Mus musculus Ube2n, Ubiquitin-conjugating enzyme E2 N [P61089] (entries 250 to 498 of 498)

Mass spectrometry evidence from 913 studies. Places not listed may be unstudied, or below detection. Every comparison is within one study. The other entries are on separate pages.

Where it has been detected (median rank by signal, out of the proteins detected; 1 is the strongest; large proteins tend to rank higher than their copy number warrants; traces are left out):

neural stem cells; #610 of 3600 (4 studies, 220 to 890)
kidney tubules; #800 of 6100 (2 studies, 690 to 900)
brown adipose tissue; #630 of 3800 (12 studies, middle half 530 to 820)
MIN6 cells; #770 of 5600 (2 studies, 600 to 950)
spermatogonia; #810 of 5900 (2 studies, 250 to 1400)
lung tumor; #740 of 5000 (2 studies, 690 to 790)
cornea; #330 of 1000 (2 studies, 330 to 340)
ileum (Mus musculus with Schistosoma mansoni); #350 of 1100 (1 study)
left atrium; #780 of 5300 (2 studies, 590 to 970)
motor cortex; #490 of 2100 (1 study)
small mesenteric artery; #360 of 1100 (1 study)
glomerular endothelial cells; #690 of 4000 (1 study)
colon epithelial cells; #750 of 4700 (5 studies, 520 to 1400)
submandibular gland; #680 of 3900 (1 study)
bone marrow-derived dendritic cells; #600 of 2900 (2 studies, 450 to 750)
naive CD4+ T cells; #620 of 3100 (3 studies, 330 to 850)
small intestine epithelium; #730 of 4200 (2 studies, 650 to 820)
bone marrow neutrophils; #720 of 4000 (3 studies, 450 to 1800)
liver; #770 of 4500 (93 studies, middle half 590 to 1000)
cochlea; #410 of 1300 (1 study)
lens fiber cells; #560 of 2300 (1 study)
ML-1 cells; #970 of 7000 (1 study)
osteoclasts; #680 of 3400 (1 study)
aortic root; #580 of 2400 (1 study)
tendon; #630 of 3000 (2 studies, 400 to 870)
bone marrow monocytes; #760 of 4100 (1 study)
podocytes; #890 of 5500 (2 studies, 580 to 1200)
colon absorptive progenitor cells; #490 of 1600 (1 study)
seminal vesicle; #290 of 560 (1 study)
colon enterocytes; #470 of 1500 (1 study)
suprachiasmatic nucleus; #480 of 1500 (1 study)
colonic mucus; #480 of 1500 (1 study)
colon tuft cells; #360 of 830 (1 study)
colon crypt stem cells; #500 of 1600 (1 study)
lymph node T cells; #1000 of 7000 (1 study)
cornea (Mus musculus with Homo sapiens); #360 of 830 (1 study)
tenocytes; #980 of 6200 (1 study)
embryonic heart ventricle; #280 of 500 (1 study)
germinal vesicle oocytes; #780 of 3800 (2 studies, 470 to 1100)
abscess interface (Mus musculus with Staphylococcus aureus); #600 of 2200 (1 study)
EpH4 cells; #550 of 1800 (1 study)
blood basophils; #790 of 3700 (1 study)
colon secretory progenitor cells; #440 of 1100 (1 study)
lymph node fibroblastic reticular cells; #700 of 2800 (1 study)
bone marrow-derived dendritic cells (Mus musculus with Murine coronavirus); #680 of 2600 (1 study)
diaphragm; #1100 of 6100 (1 study)
oocytes; #610 of 2000 (8 studies, middle half 300 to 820)
bone marrow stromal cells; #390 of 800 (1 study)
NSC-34 cells; #1100 of 6300 (1 study)
spinal cord stem cell cultures; #980 of 4900 (1 study)
type II pneumocytes; #560 of 1600 (1 study)
ileum; #560 of 1600 (3 studies, 280 to 760)
cortical GFP-negative cells; #900 of 3900 (2 studies, 520 to 1300)
cerebrospinal fluid; #650 of 1900 (3 studies, 500 to 1200)
aortic arch; #660 of 1900 (2 studies, 330 to 980)
blood plasma; #470 of 960 (3 studies, 380 to 580)
kidney cortex; #620 of 1700 (1 study)
forebrain excitatory neurons; #1100 of 4700 (1 study)
Th2 cells; #1300 of 7200 (2 studies, 460 to 2200)
synovial fluid; #700 of 2000 (1 study)
Renca cells; #480 of 920 (1 study)
kidney medullary cells; #1000 of 4200 (1 study)
thoracic aorta; #1100 of 4400 (2 studies, 560 to 1500)
kidney abscess (Mus musculus with Staphylococcus aureus); #740 of 2100 (1 study)
cortical astrocytes; #1300 of 6500 (1 study)
fetal liver HSPCs; #1000 of 3800 (1 study)
Purkinje cells; #840 of 2600 (1 study)
middle cerebral artery; #550 of 1100 (1 study)
dorsal root ganglion macrophages; #740 of 1900 (1 study)
induced regulatory T cells; #1100 of 3800 (1 study)
alveolar type 2 cells; #1100 of 3700 (1 study)
lacrimal gland; #670 of 1500 (1 study)
flexor digitorum brevis muscle; #720 of 1700 (1 study)
Y1 cells; #1000 of 3400 (1 study)
hepatocellular carcinoma tumor; #600 of 1100 (1 study)
mIMCD-3 cells; #1300 of 5100 (2 studies, 390 to 2200)
lung tumor-derived cells; #800 of 1800 (1 study)
cardiomyocytes; #810 of 1800 (3 studies, 360 to 850)
hepatocytes; #1400 of 5300 (4 studies, 310 to 1900)
Th17 cells; #1300 of 4600 (2 studies, 360 to 2300)
cortical neurons (Mus musculus with West Nile virus); #1400 of 4800 (1 study)
kidney (Mus musculus with Mouse kidney parvovirus); #910 of 2100 (1 study)
colon epithelium (Mus musculus with Citrobacter rodentium); #1600 of 6300 (1 study)
intestinal crypts; #1300 of 3800 (2 studies, 880 to 1700)
LLC cells; #1500 of 5500 (1 study)
colon (Mus musculus with Citrobacter rodentium); #1500 of 4700 (1 study)
muscle satellite cells; #1100 of 2700 (1 study)
lineage-negative bone marrow cells; #1400 of 4000 (1 study)
activated CD4+ T cells; #1500 of 4600 (2 studies, 1200 to 1800)
E0771 cells; #1800 of 6000 (1 study)
liver-recruited macrophages; #1500 of 4600 (1 study)
liver endothelial cells; #1500 of 4100 (1 study)
pulmonary artery smooth muscle cells; #1100 of 2200 (1 study)
B16 cells; #1800 of 5600 (1 study)
TtT/GF cells; #1100 of 2000 (1 study)
N9 microglia; #2000 of 6300 (1 study)
trachea; #880 of 1300 (1 study)
cecal submucosal edema; #1100 of 2100 (1 study)
sperm; #1600 of 4200 (3 studies, 1300 to 2400)
urine; #1200 of 2000 (1 study)
skeletal muscle fibers; #1100 of 1700 (2 studies, 950 to 1200)
ear dermis; #1400 of 2000 (1 study)
nucleus pulposus; #2300 of 4300 (1 study)
MH22a cells; #2900 of 6300 (1 study)

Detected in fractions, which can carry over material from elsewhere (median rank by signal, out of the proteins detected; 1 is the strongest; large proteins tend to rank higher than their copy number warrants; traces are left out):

cortical neuron neurites, neurites; #59 of 4500 (1 study)
hippocampus, cytosol; #150 of 7800 (1 study)
cerebral cortex, cytosol; #170 of 8200 (1 study)
kidney, nuclear extract; #160 of 7200 (1 study)
E0771 LM2 cells, plasma membrane; #120 of 3300 (1 study)
mesothelial cells, cytosol; #140 of 4200 (1 study)
gonadal white adipocytes, culture medium; #180 of 6900 (1 study)
lung, nuclear extract; #190 of 7400 (1 study)
C2C12 cells, cytoplasm; #190 of 6900 (1 study)
cortical cultures, culture medium (Mus musculus with Human alphaherpesvirus 1); #120 of 2600 (1 study)
hepatic stellate cells, cytosol; #140 of 3100 (1 study)
cortical cultures, culture medium; #130 of 2500 (1 study)
small intestinal epithelial cells, cytosol; #190 of 4900 (1 study)
cortical neuron soma, soma; #210 of 5800 (1 study)
bone marrow, cytoplasm; #260 of 7300 (1 study)
embryonic fibroblasts, culture medium; #150 of 2300 (2 studies, 74 to 220)
hippocampus, soluble fraction; #130 of 1500 (1 study)
skeletal muscle, soluble fraction; #190 of 3100 (1 study)
astrocytes, culture medium; #210 of 3400 (1 study)
brain, membranes; #190 of 2300 (2 studies, 110 to 280)
striatum, synaptosomes; #370 of 7800 (1 study)
bone marrow neutrophils, neutrophil extracellular traps (Mus musculus with SFTS virus); #290 of 4200 (1 study)
blood serum, VLDL; #150 of 960 (1 study)
pancreatic cancer cells, culture medium; #260 of 2800 (1 study)
hippocampus, P2 membrane fraction; #270 of 2900 (1 study)
bone marrow neutrophils, neutrophil extracellular traps; #350 of 4600 (1 study)
Neuro-2a cells, soluble fraction; #180 of 1300 (1 study)
embryonic stem cells, cytosol; #300 of 3300 (1 study)
hippocampus, synaptosomes; #380 of 4800 (5 studies, 260 to 990)
stem cells, chromatin; #380 of 4300 (1 study)
cancer-associated fibroblasts, culture medium; #350 of 3400 (1 study)
mesothelial cells, membranes; #460 of 6000 (1 study)
heart, membranes; #320 of 2700 (1 study)
fibroblasts, culture medium; #270 of 1900 (2 studies, 260 to 290)
T-cell blasts, T-cell immunological synaptosomes; #360 of 3300 (1 study)
RAW264.7 cells, culture medium; #170 of 680 (1 study)
cortical neurons, membranes; #290 of 1900 (1 study)
brain microvessels, microvascular fragments; #650 of 9100 (1 study)
liver, nuclear extract; #590 of 6500 (1 study)
gastrocnemius muscle, soluble fraction; #500 of 4300 (1 study)
Tm1 cells, culture medium; #240 of 940 (1 study)
cortical neurons, axons; #260 of 1100 (1 study)
dental epithelium, nucleus; #340 of 2000 (1 study)
bone marrow, membranes; #710 of 8500 (1 study)
iKras PDAC cells, OOPS organic phase; #410 of 2600 (1 study)
embryonic fibroblasts, cytoplasm; #370 of 2000 (1 study)
brain, mitochondria; #460 of 3100 (1 study)
synaptosomes; #480 of 3000 (1 study)
cerebral cortex, synaptosomes; #710 of 6400 (2 studies, 370 to 1100)
brain, synaptoneurosomes; #600 of 4300 (1 study)
skeletal muscle, myofibrillar fraction; #300 of 1100 (1 study)
MC38 cells, culture medium; #390 of 1800 (1 study)
9091 pancreatic cancer cells, culture medium; #490 of 2700 (1 study)
striatum, synaptic membranes; #460 of 2400 (1 study)
cerebral cortex, synaptic fraction; #390 of 1700 (1 study)
brain, extracellular vesicles; #440 of 2100 (3 studies, 170 to 630)
inferior colliculus, synaptosome-enriched P2 fraction; #690 of 4700 (1 study)
brain endothelial cells, culture medium; #490 of 2000 (1 study)
hepatic stellate cells, membranes; #680 of 3900 (1 study)
heart left ventricle, soluble fraction; #680 of 3800 (1 study)
retina photoreceptor segments, photoreceptor segments; #600 of 3000 (1 study)
skeletal muscle, cytosol; #430 of 1500 (1 study)
retina outer nuclear layer, outer nuclear layer; #630 of 3200 (1 study)
small intestinal epithelial cells, membranes; #900 of 6400 (1 study)
embryonic stem cells, chromatin; #1000 of 7900 (1 study)
retina, membranes; #770 of 4200 (1 study)
striatum synaptosomes, synaptosomes; #600 of 2500 (1 study)
spinal cord, insoluble fraction; #740 of 3800 (1 study)
T-cell blasts, exosomes; #680 of 3100 (1 study)
embryonic stem cells, nucleus; #920 of 5400 (2 studies, 420 to 1400)
liver, cytoplasm; #1000 of 6600 (1 study)
heart, mitochondria; #560 of 2000 (1 study)
primary hepatocytes, culture medium; #700 of 2900 (1 study)
MH-S cells, extracellular vesicles; #860 of 4300 (1 study)
8661 pancreatic cancer cells, culture medium; #670 of 2600 (1 study)
dermal microvascular endothelial cells, extracellular vesicles; #780 of 3300 (1 study)
liver, mitochondria; #740 of 2700 (1 study)
intestinal organoids, mitochondria; #760 of 2700 (1 study)
GT1-7 cells, mitochondria; #880 of 3400 (1 study)
embryonic fibroblasts, membranes; #910 of 3700 (1 study)
lung, extracellular vesicles; #930 of 3600 (1 study)
liver, membranes; #910 of 3500 (1 study)
frontal cortex, synaptosomes; #890 of 3000 (1 study)
GT1-7 cells, light organelle pellet; #970 of 3500 (1 study)
embryonic stem cells, nuclear extract; #1000 of 3800 (1 study)
pancreas, soluble fraction; #1100 of 4000 (1 study)
brain and spinal cord, myelin; #1200 of 4400 (1 study)
liver, post-nuclear supernatant; #1100 of 3800 (1 study)
early differentiated embryonic stem cells, chromatin; #1200 of 4200 (1 study)
cerebral cortex, synaptoneurosomes; #1400 of 5500 (2 studies, 340 to 2400)
epiblast stem cells, chromatin; #1200 of 4000 (1 study)
brain endothelial cells, extracellular vesicles; #1400 of 4900 (1 study)

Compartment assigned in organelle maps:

cytosol; E14TG2a cells, RAW264.7 cells
cytoplasm; liver

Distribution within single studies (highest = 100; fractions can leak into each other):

brain 100, kidney 46, liver 42
thymus 100, spleen 88, lung 38, kidney 9
brain 100, kidney 53, liver 50
brain 100, skeletal muscle 86, heart 69, gonadal adipose tissue 67, down to small intestine 19
sciatic nerve 100, dorsal spinal cord 100, dorsal root ganglion 41, paw skin 36
fractions of neural stem cells: cytosol 100, whole 46, nucleus 13

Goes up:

5 days after Trypanosoma brucei brucei infection vs before infection, in haptoglobin-knockout mice [blood plasma of haptoglobin-knockout mice]: 1.8x (n=4)
insulin glargine vs vehicle, in Atm knockout [cerebellum of adult mice]: 1.8x (n=3)
neonatal vs normal-hearing adult [cochleae of male BALB/c mice vs cochleae of adult male BALB/c mice]: 1.6x (n=3)
day 3 vs day 0 of reprogramming, CYLD-deficient [mouse embryonic fibroblasts and early iPSC colonies during reprogramming with Yamanaka factors]: 1.7x (n=3)
96 h vs 0 h [mouse embryonic stem cell-derived gastruloids]: 1.5x (n=3)
120 h vs 0 h [mouse embryonic stem cell-derived gastruloids]: 1.5x (n=3)
Rbm20 R636Q knock-in vs wild type [NP-40 soluble fraction of left ventricles of 14-17 week old mice]: 1.4x (n=6)
Neisseria OMVs (50 µg/mL, 24 h) vs PBS [mouse macrophages in culture]: 1.7x (n=3)
IL-4 and IL-33 vs untreated [cultured primary mouse mast cells]: 1.6x (n=4)
IgE, IL-4 and IL-33 vs untreated [cultured primary mouse mast cells]: 2x (n=4)
IFN-γ activation vs resting [phagosomes isolated from RAW264.7 mouse macrophages]: 2.2x (n=3)

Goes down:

Compound 27 Elovl1 inhibitor (7 days) vs vehicle [membrane fraction of bone marrow cells from INR leukemic mice co-cultured with bone marrow endothelial cells]: 1.6x (n=3)
Fa2h knockout vs wild type, at 13 months of age [myelin purified from brains of mice]: 1.6x (n=3)
CD3/CD28 activation for 24 h vs non-stimulated, empty vector [primary CD4+ T cells from mice transduced with an empty vector]: 1.6x (n=4)
CD3/CD28 activation for 48 h vs non-stimulated, empty vector [primary CD4+ T cells from mice transduced with an empty vector]: 2.1x (n=4)
wild-type C. rodentium-attached cells (6 dpi) vs uninfected [EpCAM+ colonic epithelial cells sorted from distal colon of C57BL/6 mice]: 1.6x (n=3)
CRM12 C. rodentium-attached cells (6 dpi) vs uninfected [EpCAM+ colonic epithelial cells sorted from distal colon of C57BL/6 mice]: 1.5x (n=3)
CYLD-deficient vs wild-type, day 3 of reprogramming [mouse embryonic fibroblasts and early iPSC colonies during reprogramming with Yamanaka factors]: 2.3x (n=3)
CYLD-deficient vs wild-type, day 4 of reprogramming [mouse embryonic fibroblasts and early iPSC colonies during reprogramming with Yamanaka factors]: 2.4x (n=3)
COX10 knockout vs wild type [gastrocnemius muscle of adult male mice]: 1.6x (n=3)
cardiac-specific Cox10 knockout vs wild type [heart of young mice]: 1.4x (n=5)
wild-type Citrobacter rodentium infection vs uninfected [intestinal epithelial cells isolated from the colon of mice]: 1.3x (n=2)
day 21 vs day 7 of osteogenic differentiation [matrix vesicles isolated from extracellular matrix of MC3T3-E1 mouse osteoblast cultures]: 1.6x (n=3)
postnatal day 5 vs day 2 [oocytes isolated from mouse ovaries]: 1.6x (n=6)

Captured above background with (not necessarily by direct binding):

DBT antibody IP vs IgG IP, wild-type mice [anti-DBT immunoprecipitates from heart lysates of mice]: quantified only in DBT IP WT (n=3)
hydroxylamine-treated vs no-hydroxylamine control, untreated cells [acyl-biotin exchange pull-downs from immortalized mouse bone marrow-derived macrophages]: 8.6x (n=3)
hydroxylamine-treated vs no-hydroxylamine control, LPS-stimulated cells [acyl-biotin exchange pull-downs from immortalized mouse bone marrow-derived macrophages]: 8.9x (n=3)

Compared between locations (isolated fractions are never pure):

MoVes vs large EVs [extracellular vesicles from mouse 4T1 breast cancer cells]: 1.6x lower (n=3)
pericentric heterochromatin vs whole nuclei, brain [Mus musculus brain]: quantified only in brain nuclei (n=3)
brain capillary fraction vs whole brain lysate [Mus musculus]: 9.8x lower (n=4)
isolated brain endothelial cells vs full brain tissue [Mus musculus]: 1.7x lower (n=4)
dorsal spinal cord vs dorsal root ganglia [Mus musculus]: 2.4x higher (n=6)
villi vs crypts, both pair-fed [Mus musculus]: 1.7x higher (n=7)
kidney vs brain [Mus musculus]: 2.2x lower (n=2)
kidney vs brain [Mus musculus]: 1.9x lower (n=2)
kidney vs liver, ZT4 [Mus musculus nuclear extract]: 3.8x higher (n=3)
kidney vs liver, ZT7 [Mus musculus nuclear extract]: 2.6x higher (n=3)
liver vs brain [Mus musculus]: 2.4x lower (n=2)
liver vs brain [Mus musculus]: 2x lower (n=2)
lung vs kidney [Mus musculus]: 3.9x higher (n=3)
lung vs liver, ZT7 [Mus musculus nuclear extract]: 2x higher (n=3)
nucleus vs whole cell input [mouse neural stem cells]: 3.5x lower (n=4)
nucleus vs cytosol [mouse neural stem cells]: 7.1x lower (n=4)
pDC vs cDC1 [Mus musculus]: 1.9x lower (n=4)
epithelial cell-enriched fraction vs whole jejunum tissue [Mus musculus]: 2.2x lower (n=9)